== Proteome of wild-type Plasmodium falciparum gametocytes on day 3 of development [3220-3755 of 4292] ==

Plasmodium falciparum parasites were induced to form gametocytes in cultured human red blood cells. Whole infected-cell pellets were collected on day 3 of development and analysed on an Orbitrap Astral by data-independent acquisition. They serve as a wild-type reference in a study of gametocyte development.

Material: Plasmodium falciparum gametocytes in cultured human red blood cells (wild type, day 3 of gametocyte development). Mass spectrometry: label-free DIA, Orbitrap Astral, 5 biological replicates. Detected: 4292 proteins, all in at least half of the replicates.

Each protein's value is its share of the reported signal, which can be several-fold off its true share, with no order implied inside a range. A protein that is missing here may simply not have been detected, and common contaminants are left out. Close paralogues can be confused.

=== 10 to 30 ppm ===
symbol	name
CyRPA	Cysteine-rich protective antigen
DTD	D-aminoacyl-tRNA deacylase
HDP	Heme ligase
HO	Divergent heme oxygenase-like protein
IscA2	Iron-sulfur assembly protein IscA2
ISN1	IMP-specific 5'-nucleotidase 1
IspF	2-C-methyl-D-erythritol 2,4-cyclodiphosphate synthase, apicoplast
LSM8	U6 snRNA-associated Sm-like protein LSm8
myb1	Myb1 protein
NTH1	Endonuclease III homolog
PDEdelta	cGMP-specific 3',5'-cyclic phosphodiesterase delta
PF10_0343	S-antigen protein
PF14_0322	Queuine tRNA-ribosyltransferase-like protein
PF3D7_0103500	Uncharacterized protein
PF3D7_0104600	RAP domain-containing protein
PF3D7_0105400.2	Uncharacterized protein
PF3D7_0105900	3'-5' exonuclease
PF3D7_0106200	EF hand domain-containing protein, putative
PF3D7_0109850	dolichol kinase
PF3D7_0110100	Selenocysteine-specific elongation factor, putative
PF3D7_0113700	Heat shock protein 40, type II
PF3D7_0113800	Duffy-antigen binding domain-containing protein
PF3D7_0115100	Plasmodium RESA N-terminal domain-containing protein
PF3D7_0201500	Exported protein (Hyp9)
PF3D7_0202600.2	Nucleic acid binding protein, putative
PF3D7_0203200	Uncharacterized protein
PF3D7_0203900	
PF3D7_0206000	DNA repair protein RAD2, putative
PF3D7_0207400	Serine repeat antigen 7
PF3D7_0207800	Serine repeat antigen 3
PF3D7_0208000	Serine repeat antigen 1
PF3D7_0208400	Phosphatase
PF3D7_0209600	Transporter, putative
PF3D7_0210400	50S ribosomal protein L33, putative
PF3D7_0211100	Uncharacterized protein
PF3D7_0211600	UDP-N-acetylglucosamine transferase subunit ALG14
PF3D7_0212600	Secreted protein with altered thrombospondin repeat domain
PF3D7_0214500	Uncharacterized protein
PF3D7_0216800	TMEM121 domain-containing protein, putative
PF3D7_0217300	AP complex subunit sigma
PF3D7_0219700	Plasmodium RESA N-terminal domain-containing protein
PF3D7_0301300	Epoxide hydrolase 1
PF3D7_0301900	Uncharacterized protein
PF3D7_0305400	Uncharacterized protein
PF3D7_0306300	Glutaredoxin-1
PF3D7_0309100	Uncharacterized protein
PF3D7_0312200	Tetratricopeptide repeat protein, putative
PF3D7_0313400	ATPase AAA-type core domain-containing protein
PF3D7_0313700.1	Fusion protein
PF3D7_0314400	Serine/threonine-protein phosphatase
PF3D7_0317900	BIR protein
PF3D7_0318400	Uncharacterized protein
PF3D7_0318600	Cleavage and polyadenylation specificity factor, putative
PF3D7_0318800	Triosephosphate isomerase
PF3D7_0319900	Uncharacterized protein
PF3D7_0320500	nicotinamidase
PF3D7_0322700	Uncharacterized protein
PF3D7_0400400	Erythrocyte membrane protein 1, PfEMP1
PF3D7_0401600.2	Rifin
PF3D7_0404200	Uncharacterized protein
PF3D7_0404800	Uncharacterized protein
PF3D7_0406800	Ribosomal protein L25, putative
PF3D7_0407000	Uncharacterized protein
PF3D7_0407300	Transcription factor, putative
PF3D7_0408100	Uncharacterized protein
PF3D7_0408600	Sporozoite invasion-associated protein 1
PF3D7_0409000	Uncharacterized protein
PF3D7_0410300	Protein phosphatase PPM1, putative
PF3D7_0410500	Uncharacterized protein
PF3D7_0411100	Mediator of RNA polymerase II transcription subunit 8, putative
PF3D7_0411200	PP-loop family protein, putative
PF3D7_0411300	Uncharacterized protein
PF3D7_0411400	ATP-dependent RNA helicase
PF3D7_0411800	Uncharacterized protein
PF3D7_0413100	Erythrocyte membrane protein 1, PfEMP1
PF3D7_0414200.1	Calmodulin
PF3D7_0414600	Acylated pleckstrin-homology domain-containing protein, putative
PF3D7_0415100	25S rRNA (uridine-N(3))-methyltransferase BMT5-like domain-containing protein
PF3D7_0415200	Uncharacterized protein
PF3D7_0416200	Uncharacterized protein
PF3D7_0416300	DNA helicase MCM9, putative
PF3D7_0416500	Repressor of RNA polymerase III transcription MAF1
PF3D7_0416900	Uncharacterized protein
PF3D7_0417700	Chorein N-terminal domain-containing protein
PF3D7_0418000	Uncharacterized protein
PF3D7_0418300	Uncharacterized protein
PF3D7_0423200	BSD-domain protein, putative
PF3D7_0425100	Uncharacterized protein
PF3D7_0502100	HCNGP-like protein
PF3D7_0502500	Uncharacterized protein
PF3D7_0506700	GTPase-activating protein, putative
PF3D7_0507400	Subtilisin propeptide-like protein
PF3D7_0508100	SET domain protein, putative
PF3D7_0508500	Guanidine nucleotide exchange factor
PF3D7_0509500	ERCC4 domain-containing protein, putative
PF3D7_0509900	Uncharacterized protein
PF3D7_0511200	Stearoyl-CoA desaturase
PF3D7_0511700	EKC/KEOPS complex subunit CGI121
PF3D7_0512100	Uncharacterized protein
PF3D7_0512200	Glutathione synthetase
PF3D7_0513400	GTP-binding protein, putative
PF3D7_0514600	Ribose-5-phosphate isomerase
PF3D7_0515400	Uncharacterized protein
PF3D7_0515800	BolA-like protein, putative
PF3D7_0516600	Translation initiation factor IF-2, chloroplastic
PF3D7_0517900	Zinc finger protein, putative
PF3D7_0518100	Protein AMR2
PF3D7_0519100	50S ribosomal protein L14, mitochondrial, putative
PF3D7_0520600	Bis(5'-nucleosyl)-tetraphosphatase [asymmetrical]
PF3D7_0521100	Uncharacterized protein
PF3D7_0522000	Uncharacterized protein
PF3D7_0523700	RAP domain-containing protein
PF3D7_0524100	Uncharacterized protein
PF3D7_0524300	Uncharacterized protein
PF3D7_0524900	tRNA 4-demethylwyosine synthase (AdoMet-dependent)
PF3D7_0525700	Uncharacterized protein
PF3D7_0526300	WD repeat-containing protein 55, putative
PF3D7_0526400	Uncharacterized protein
PF3D7_0527300	Methionine aminopeptidase
PF3D7_0527400	Uncharacterized protein
PF3D7_0528000	Proteasome maturation factor UMP1, putative
PF3D7_0528600	Uncharacterized protein
PF3D7_0528700	Peptidyl-prolyl cis-trans isomerase
PF3D7_0530400	Uncharacterized protein
PF3D7_0531000	SURF1 domain-containing protein, putative
PF3D7_0532500	Fam-b protein
PF3D7_0532600	Uncharacterized protein
PF3D7_0601600	Tetratricopeptide repeat protein, putative
PF3D7_0602200	MYND-type zinc finger protein, putative
PF3D7_0602800	JmjC domain-containing protein, putative
PF3D7_0604900	Uncharacterized protein
PF3D7_0605000	Large ribosomal subunit protein uL24c
PF3D7_0605200	Acylphosphatase-like domain-containing protein
PF3D7_0605300	Aurora kinase
PF3D7_0607500	4-hydroxybenzoate polyprenyltransferase, putative
PF3D7_0607900	Uncharacterized protein
PF3D7_0610500	peptidyl-tRNA hydrolase
PF3D7_0615500	Cyclin-dependent kinase 2 homolog
PF3D7_0616600	Homologous recombination OB-fold protein OB-fold domain-containing protein
PF3D7_0618800	Heptatricopeptide repeat-containing protein, putative
PF3D7_0618900.1	Phosphatidylinositol N-acetylglucosaminyltransferase subunit GPI1
PF3D7_0619800	Uncharacterized protein
PF3D7_0622100	Uncharacterized protein
PF3D7_0622400	Uncharacterized protein
PF3D7_0622500	16S rRNA (uracil(1498)-N(3))-methyltransferase
PF3D7_0622700	Apicoplast integral membrane protein
PF3D7_0623800	Tyrosine kinase-like protein, putative
PF3D7_0623900	Ribonuclease
PF3D7_0624100	Uncharacterized protein
PF3D7_0624900	GAS8-like protein, putative
PF3D7_0625200	Uncharacterized protein
PF3D7_0626000	Uncharacterized protein
PF3D7_0626200	Uncharacterized protein
PF3D7_0626300	Nodulation protein E
PF3D7_0626900	Mitochondrial ribosomal protein L46, putative
PF3D7_0629300	Phospholipase, putative
PF3D7_0700800	Pfmc-2TM Maurer's cleft two transmembrane protein
PF3D7_0703400	Uncharacterized protein
PF3D7_0704200	tRNA m5C-methyltransferase, putative
PF3D7_0704500	Serine/threonine protein kinase, putative
PF3D7_0706300	Uncharacterized protein
PF3D7_0708000	Cytoskeleton associated protein, putative
PF3D7_0708300	non-specific serine/threonine protein kinase
PF3D7_0713800	Negative elongation factor A, putative
PF3D7_0713900	Uncharacterized protein
PF3D7_0715300	Calcium/calmodulin-dependent protein kinase, putative
PF3D7_0715700	Uncharacterized protein
PF3D7_0717100	Macro domain-containing protein
PF3D7_0717400	Queuine tRNA-ribosyltransferase, putative
PF3D7_0720100	Pre-rRNA-processing protein ESF2, putative
PF3D7_0720200	P53 and DNA damage-regulated protein 1
PF3D7_0722800	Uncharacterized protein
PF3D7_0723600	Proteasome assembly chaperone 4, putative
PF3D7_0724200	Type 2A phosphatase-associated protein 42, putative
PF3D7_0724900	Kinesin-19, putative
PF3D7_0725000	Exonuclease 1
PF3D7_0726300	DNA mismatch repair protein PMS1, putative
PF3D7_0726700	Uncharacterized protein
PF3D7_0727700	Uncharacterized protein
PF3D7_0728300	Uncharacterized protein
PF3D7_0731200	Uncharacterized protein
PF3D7_0802500	Inositol 5-phosphatase, putative
PF3D7_0804300	Zinc finger protein, putative
PF3D7_0805600	PAP2-like protein, putative
PF3D7_0805900	Protein FRA10AC1
PF3D7_0806000	AAA family ATPase, putative
PF3D7_0806100	Uncharacterized protein
PF3D7_0806700	Uncharacterized protein
PF3D7_0808000	Uncharacterized protein
PF3D7_0808300	Ubiquitin regulatory protein, putative
PF3D7_0809700	RuvB-like helicase
PF3D7_0812200	Trypsin-like serine protease, putative
PF3D7_0814100	Uncharacterized protein
PF3D7_0814300	AAA family ATPase, putative
PF3D7_0815900	Dihydrolipoyl dehydrogenase, apicoplast
PF3D7_0817100	tRNA modification GTPase, putative
PF3D7_0817800	Uncharacterized protein
PF3D7_0818600	BEM46-like protein, putative
PF3D7_0819700	Uncharacterized protein
PF3D7_0820300	Uncharacterized protein
PF3D7_0820800	Uncharacterized protein
PF3D7_0823000	Serine/threonine protein kinase VPS15, putative
PF3D7_0824500	Uncharacterized protein
PF3D7_0825300	SAYSvFN domain-containing protein, putative
PF3D7_0825800	PH domain-containing protein
PF3D7_0826400	Alkyl transferase
PF3D7_0827500	Ribosomal protein L21, apicoplast, putative
PF3D7_0828200	leucine--tRNA ligase
PF3D7_0829100	Coiled-coil domain-containing protein 124, putative
PF3D7_0832000	Stevor
PF3D7_0902300	non-specific serine/threonine protein kinase
PF3D7_0902500	non-specific serine/threonine protein kinase
PF3D7_0903300	Uncharacterized protein
PF3D7_0903800	LCCL domain-containing protein
PF3D7_0904500	Prefoldin subunit 4
PF3D7_0905700.1	Autophagy-related protein 3, putative
PF3D7_0906400	Dynein intermediate light chain, putative
PF3D7_0906700	Leucine-rich repeat protein
PF3D7_0907300	Prefoldin-like protein, putative
PF3D7_0908300.2	THH1/TOM1/TOM3 domain-containing protein
PF3D7_0909200	GDP-fucose protein O-fucosyltransferase 2
PF3D7_0912000	Uncharacterized protein
PF3D7_0913400	Translation elongation factor P/YeiP central domain-containing protein
PF3D7_0914000	Pseudouridylate synthase, putative
PF3D7_0914600	Transcription elongation factor 1 homolog
PF3D7_0914900	BSD-domain protein, putative
PF3D7_0915100	SUMO-conjugating enzyme UBC9
PF3D7_0915200	Ribonuclease H2 subunit C, putative
PF3D7_0915600	Uncharacterized protein
PF3D7_0916600	Protein-lysine N-methyltransferase PF3D7_0916600
PF3D7_0917100	DNA-(apurinic or apyrimidinic site) lyase
PF3D7_0917700	GPN-loop GTPase 2
PF3D7_0918400	EGF-like domain-containing protein
PF3D7_0918700	Uncharacterized protein
PF3D7_0920100	Chaperone, putative
PF3D7_0920400	Uncharacterized protein
PF3D7_0924500	Uncharacterized protein
PF3D7_0926000	Protein kinase, putative
PF3D7_0928300	Uncharacterized protein
PF3D7_0928800	Serine/threonine protein kinase, putative
PF3D7_0928900	Guanylate kinase
PF3D7_0931500	Uncharacterized protein
PF3D7_0933100	Uncharacterized protein
PF3D7_0934200	Uncharacterized protein
PF3D7_0936300	Ring-exported protein 3
PF3D7_0937200	Lysophospholipase, putative
PF3D7_1001000	Plasmodium RESA N-terminal domain-containing protein
PF3D7_1001100.1	Acyl-CoA binding protein, isoform 1, ACBP1
PF3D7_1002000	Uncharacterized protein
PF3D7_1003000	Uncharacterized protein
PF3D7_1005900	UOS2 protein
PF3D7_1006600	Phosducin-like protein 3, putative
PF3D7_1007600	Uncharacterized protein
PF3D7_1008200	Endonuclease, putative
PF3D7_1009000	diphthine methyl ester synthase
PF3D7_1010800	50S ribosomal protein L22, mitochondrial, putative
PF3D7_1011300	Protein ARV
PF3D7_1011600	Heptatricopeptide repeat-containing protein, putative
PF3D7_1012500	Phosphoglucomutase, putative
PF3D7_1012800	Uncharacterized protein
PF3D7_1013000	RING-type E3 ubiquitin transferase
PF3D7_1013900	Translation initiation factor eIF2B subunit delta
PF3D7_1016600	Plasmodium RESA N-terminal domain-containing protein
PF3D7_1018900	Uncharacterized protein
PF3D7_1020800	Dihydrolipoamide acetyltransferase component of pyruvate dehydrogenase complex
PF3D7_1021000	Uncharacterized protein
PF3D7_1023600	DUF4200 domain-containing protein
PF3D7_1024900	Uncharacterized protein
PF3D7_1026200	Uncharacterized protein
PF3D7_1027200	Mitochondrial ribosomal protein S22, putative
PF3D7_1028000	Methyltransferase, putative
PF3D7_1028200	RING zinc finger protein, putative
PF3D7_1028900	Inner membrane complex protein 1m, putative
PF3D7_1029200	WD repeat-containing protein, putative
PF3D7_1029300	Uncharacterized protein
PF3D7_1029800	Heptatricopeptide repeat and RAP domain-containing protein, putative
PF3D7_1030700	RNA methyltransferase, putative
PF3D7_1031800	Uncharacterized protein
PF3D7_1032900	RNA polymerase II-associated protein 1, putative
PF3D7_1034200	Ribosomal protein L27, putative
PF3D7_1035000	U2 snRNA/tRNA pseudouridine synthase, putative
PF3D7_1036000	Merozoite surface protein 11
PF3D7_1036300	Duffy binding-like merozoite surface protein 2
PF3D7_1036600.1	Uncharacterized protein
PF3D7_1037000	DNA-directed DNA polymerase
PF3D7_1037800	Dynein intermediate chain, putative
PF3D7_1038500	Uncharacterized protein
PF3D7_1104900	Calcium/calmodulin-dependent protein kinase, putative
PF3D7_1107900	Mechanosensitive ion channel protein, putative
PF3D7_1110700	Actin-like protein, putative
PF3D7_1110800	Calmodulin binding protein
PF3D7_1111600	Endonuclease/exonuclease/phosphatase family protein, putative
PF3D7_1111700	Uncharacterized protein
PF3D7_1113000	Uncharacterized protein
PF3D7_1113500	GTP-binding protein, putative
PF3D7_1113700	Lactoylglutathione lyase
PF3D7_1114500	Uncharacterized protein
PF3D7_1114900	Uncharacterized protein
PF3D7_1115500	AP2 domain transcription factor, putative
PF3D7_1117400	Uncharacterized protein
PF3D7_1118000	Uncharacterized protein
PF3D7_1119700	Uncharacterized protein
PF3D7_1120900	Heat shock factor-binding protein 1
PF3D7_1121800	Peptidase M16, putative
PF3D7_1121900	non-specific serine/threonine protein kinase
PF3D7_1122800	non-specific serine/threonine protein kinase
PF3D7_1123200	Leucine-rich repeat protein
PF3D7_1123600	RAP protein, putative
PF3D7_1124500	Pyruvate dehydrogenase E1 component subunit alpha
PF3D7_1125300	DNA-directed RNA polymerase
PF3D7_1127100	Deoxyuridine 5'-triphosphate nucleotidohydrolase
PF3D7_1128500	Fe-S cluster assembly protein, putative
PF3D7_1129500	A/G-specific adenine glycosylase, putative
PF3D7_1129600	Phosphatidylinositol-4-phosphate 5-kinase, putative
PF3D7_1130600	tRNA:m(4)X modification enzyme TRM13
PF3D7_1130900	Uncharacterized protein
PF3D7_1131400	Uncharacterized protein
PF3D7_1132700	50S ribosomal protein L2, putative
PF3D7_1133300	LEM3/CDC50 family protein, putative
PF3D7_1133500	Uncharacterized protein
PF3D7_1137500	Apicoplast ribosomal protein S14p/S29e, putative
PF3D7_1137900	Uncharacterized protein
PF3D7_1138100	Ubiquitin-related modifier 1 homolog
PF3D7_1141700	OTU domain-containing protein, putative
PF3D7_1142000	Heptatricopeptide repeat-containing protein, putative
PF3D7_1146500	Leucine-rich repeat protein
PF3D7_1146600	Oocyst rupture protein 1, putative
PF3D7_1147200	Tubulin--tyrosine ligase, putative
PF3D7_1147700	ATP synthase subunit delta, mitochondrial, putative
PF3D7_1149600	DnaJ protein, putative
PF3D7_1200500	Rifin
PF3D7_1201200	Plasmodium RESA N-terminal domain-containing protein
PF3D7_1201800	Cytochrome c oxidase assembly protein COX19, putative
PF3D7_1202400	Peptidyl-prolyl cis-trans isomerase
PF3D7_1203100	Uncharacterized protein
PF3D7_1203200	Signal recognition particle 14 kDa protein
PF3D7_1204700	Uncharacterized protein
PF3D7_1204900	Uncharacterized protein
PF3D7_1205400	Kelch domain-containing protein, putative
PF3D7_1207500	RNA-binding protein, putative
PF3D7_1210000	50S ribosomal protein L1, apicoplast, putative
PF3D7_1210400	General transcription factor 3C polypeptide 5, putative
PF3D7_1212200	RAP domain-containing protein
PF3D7_1213500	Integral membrane protein GPR180, putative
PF3D7_1214900	Uncharacterized protein
PF3D7_1216000	Serine--tRNA ligase, cytoplasmic
PF3D7_1216700	Perforin-like protein 2
PF3D7_1218900	WD repeat-containing protein, putative
PF3D7_1220000	Zinc finger protein, putative
PF3D7_1220300	Cell cycle associated protein, putative
PF3D7_1221300	Uncharacterized protein
PF3D7_1221800	Uncharacterized protein
PF3D7_1223600	Uncharacterized protein PF3D7_1223600
PF3D7_1223900	Large ribosomal subunit protein uL24c
PF3D7_1224100	Uncharacterized protein
PF3D7_1224700	Uncharacterized protein
PF3D7_1225100	Isoleucine--tRNA ligase, putative
PF3D7_1226800	ubiquitinyl hydrolase 1
PF3D7_1227000	Uncharacterized protein
PF3D7_1227300	Uncharacterized protein
PF3D7_1227400	Poly(A) RNA polymerase mitochondrial-like central palm domain-containing protein
PF3D7_1227500	Protein SOC2, putative
PF3D7_1228000	Uncharacterized protein
PF3D7_1228700	Uncharacterized protein
PF3D7_1228900	Uncharacterized protein
PF3D7_1229000	Uncharacterized protein
PF3D7_1229800	Myosin J, putative
PF3D7_1230900	non-specific serine/threonine protein kinase
PF3D7_1232900	Nucleotidyltransferase, putative
PF3D7_1233100	Protein FAM32A
PF3D7_1233400	Uncharacterized protein
PF3D7_1236300	Tetratricopeptide repeat protein
PF3D7_1237800	Ubiquitin-like modifier HUB1, putative
PF3D7_1238000	COPI associated protein, putative
PF3D7_1238900	Protein kinase 2
PF3D7_1240400	Erythrocyte membrane protein 1, PfEMP1
PF3D7_1241300	Ribosome-binding factor A, putative
PF3D7_1241600	Mitochondrial carrier protein, putative
PF3D7_1242500	Uncharacterized protein
PF3D7_1242900	Mitochondrial import inner membrane translocase subunit
PF3D7_1243000	Syntaxin, Qa-SNARE family
PF3D7_1243700	Ubiquitin-conjugating enzyme E2, putative
PF3D7_1244000	Glucose inhibited division protein a homologue, putative
PF3D7_1244400	RNA-binding protein, putative
PF3D7_1244900	Uncharacterized protein
PF3D7_1245200	Uncharacterized protein
PF3D7_1246100	5-aminolevulinate synthase
PF3D7_1247100	Uncharacterized protein
PF3D7_1247300	GPI mannosyltransferase 2
PF3D7_1249400	Uncharacterized protein
PF3D7_1250500	AP complex subunit sigma
PF3D7_1251600	Uncharacterized protein
PF3D7_1251700	Tryptophan--tRNA ligase
PF3D7_1252600	Esterase, putative
PF3D7_1252700	Plasmodium RESA N-terminal domain-containing protein
PF3D7_1253100	Plasmodium RESA N-terminal domain-containing protein
PF3D7_1253400	Acyl-CoA synthetase
PF3D7_1301400	Uncharacterized protein
PF3D7_1305200	AP2 domain transcription factor, putative
PF3D7_1305400	AAR2 protein, putative
PF3D7_1305500	Mitogen-activated protein kinase phosphatase 1, putative
PF3D7_1305600	Site-2 protease S2P, putative
PF3D7_1306700	Uncharacterized protein
PF3D7_1307600	DNA-directed RNA polymerase subunit alpha, putative
PF3D7_1308500	Uncharacterized protein
PF3D7_1308600	Uncharacterized protein
PF3D7_1308700	Uncharacterized protein
PF3D7_1308800	Tyrosine recombinase
PF3D7_1309000	Uncharacterized protein
PF3D7_1310100	Uncharacterized protein
PF3D7_1311100	Meiosis-specific nuclear structural protein 1
PF3D7_1312200	Uncharacterized protein
PF3D7_1312400	Translation initiation factor IF-2, putative
PF3D7_1313400	ATP-dependent RNA helicase
PF3D7_1313600	Clu domain-containing protein
PF3D7_1318000	Uncharacterized protein
PF3D7_1318600	Thioredoxin domain-containing protein
PF3D7_1320200	TBC domain protein, putative
PF3D7_1320400	Type I signal peptidase
PF3D7_1320500	SNARE protein, putative
PF3D7_1323000	3-hydroxyacyl-[acyl-carrier-protein] dehydratase
PF3D7_1324500	DEAD box helicase, putative
PF3D7_1327500	Uncharacterized protein
PF3D7_1328200	Uncharacterized protein
PF3D7_1329800	Uncharacterized protein
PF3D7_1332300	Trafficking protein particle complex subunit 2, putative
PF3D7_1334600	MSP7-like protein
PF3D7_1338600	Uncharacterized protein
PF3D7_1339300	Uncharacterized protein
PF3D7_1339500	Large ribosomal subunit protein mL49
PF3D7_1339800	Mitotic-spindle organizing protein 1, putative
PF3D7_1341600	Mannosyltransferase
PF3D7_1341700	Uncharacterized protein
PF3D7_1342800	phosphoenolpyruvate carboxykinase (ATP)
PF3D7_1343200	tRNA guanosine-2'-O-methyltransferase, putative
PF3D7_1343400	DNA repair protein RAD5, putative
PF3D7_1343500	Uncharacterized protein
PF3D7_1344000	Aminomethyltransferase, putative
PF3D7_1344900	Uncharacterized protein
PF3D7_1346000	Dynactin subunit 2, putative
PF3D7_1347300	Uncharacterized protein
PF3D7_1348300	Elongation factor Tu, putative
PF3D7_1349100	Nucleoside diphosphate hydrolase, putative
PF3D7_1349700	Peptidase, putative
PF3D7_1349800	GPN-loop GTPase 3
PF3D7_1350300	Uncharacterized protein
PF3D7_1352900	Fam-f protein
PF3D7_1355200	RAP protein, putative
PF3D7_1356700	DnaJ protein, putative
PF3D7_1357600	Uncharacterized protein
PF3D7_1359700	Uncharacterized protein
PF3D7_1361500.1	PH domain-containing protein, putative
PF3D7_1363300	50S ribosomal protein L9, mitochondrial, putative
PF3D7_1363700	indole-3-glycerol-phosphate synthase
PF3D7_1366100	DIP13 homolog, putative
PF3D7_1366200	Uncharacterized protein
PF3D7_1366400	Rhoptry protein RHOP148
PF3D7_1366700	Uncharacterized protein
PF3D7_1368500	Heptatricopeptide repeat-containing protein, putative
PF3D7_1369200	Development protein
PF3D7_1402500	Ribosomal protein S27a, putative
PF3D7_1402900	Uncharacterized protein
PF3D7_1404400	Ribosomal protein L16, mitochondrial, putative
PF3D7_1406000	RNA-binding protein 8A, putative
PF3D7_1406900	Radical SAM protein, putative
PF3D7_1410800	Ankyrin-repeat protein, putative
PF3D7_1411400	
PF3D7_1411600	GTP-binding protein Obg1
PF3D7_1411800	Uncharacterized protein
PF3D7_1414700	ubiquitinyl hydrolase 1
PF3D7_1416800	lysine--tRNA ligase
PF3D7_1420300	DNL-type zinc finger protein
PF3D7_1420900	mannose-1-phosphate guanylyltransferase
PF3D7_1421100	Uncharacterized protein
PF3D7_1421800	Uncharacterized protein
PF3D7_1422000	Cytochrome c oxidase assembly protein COX14, putative
PF3D7_1425600	Zinc finger protein, putative
PF3D7_1425800	Uncharacterized protein
PF3D7_1427100	Lipase, putative
PF3D7_1427200	Selenoprotein
PF3D7_1427800	Exosome complex component RRP41
PF3D7_1428200	Major facilitator superfamily domain-containing protein, putative
PF3D7_1429500	Diphthamide biosynthesis protein 2, putative
PF3D7_1431900	Choline transporter-like protein
PF3D7_1432000	Syntaxin, Qa-SNARE family
PF3D7_1432300	Importin N-terminal domain-containing protein
PF3D7_1435100	Ribonuclease H2 subunit B, putative
PF3D7_1436700	Uncharacterized protein
PF3D7_1437300	Uncharacterized protein
PF3D7_1437500	YrhK domain-containing protein
PF3D7_1439200	Uncharacterized protein
PF3D7_1439700	Leucine carboxyl methyltransferase 1
PF3D7_1440600	Protein SOC3, putative
PF3D7_1440800	Major facilitator superfamily domain-containing protein, putative
PF3D7_1441600	Maspardin
PF3D7_1442200	GTP-binding protein, putative
PF3D7_1442700	Uncharacterized protein
PF3D7_1445800	SSD domain-containing protein
PF3D7_1447300	Mitochondrial ribosomal protein S14, putative
PF3D7_1448500	RFTS domain-containing protein
PF3D7_1449300.1	B-related factor 1
PF3D7_1449900	Uncharacterized protein
PF3D7_1450600	S-adenosylmethionine-dependent methyltransferase, putative
PF3D7_1450800	Uncharacterized protein
PF3D7_1451700	Calcineurin subunit B
PF3D7_1452400	Homeobox-containing protein
PF3D7_1454600	Mitochondrial ribosomal protein S11, putative
PF3D7_1455100	protein-tyrosine-phosphatase
PF3D7_1456100	Serine hydroxymethyltransferase
PF3D7_1456200	t-SNARE coiled-coil homology domain-containing protein
PF3D7_1456900	Uncharacterized protein
PF3D7_1457400	Uncharacterized protein
PF3D7_1458700	Exonuclease V, mitochondrial, putative
PF3D7_1461100	Uncharacterized protein
PF3D7_1462900	ATPase AAA-type core domain-containing protein
PF3D7_1463000	Mediator of RNA polymerase II transcription subunit 20, putative
PF3D7_1463700	Cyclin 1
PF3D7_1463800	Mitochondrial ribosomal protein S6-2, putative
PF3D7_1465800	Dynein beta chain, putative
PF3D7_1466600	Enkurin domain-containing protein, putative
PF3D7_1472700	DNA-directed RNA polymerase, alpha subunit, putative
PF3D7_1474100	Mitochondrial ribosomal protein L20, putative
PF3D7_1474700	Protein kinase, putative
PF3D7_1476200	Plasmodium RESA N-terminal domain-containing protein
PF3D7_1477600	Surface-associated interspersed protein 14.1 (SURFIN 14.1)
PF3D7_1479000	Acyl-CoA synthetase
PF3D7_API00100	Apicoplast ribosomal protein S4
PFF0380w	Protein PFF0380w
PFI0700c	tRNA (guanine(37)-N(1))-methyltransferase
RH2b	Reticulocyte-binding protein homolog 2b
rpoB	DNA-directed RNA polymerase subunit beta
rpoC2	DNA-directed RNA polymerase subunit beta''
rps3	Ribosomal protein S3, putative
rps7	Apicoplast ribosomal protein S7
SufA	Iron-sulfur cluster assembly protein SufA
SufC	Iron-sulfur cluster assembly protein SufC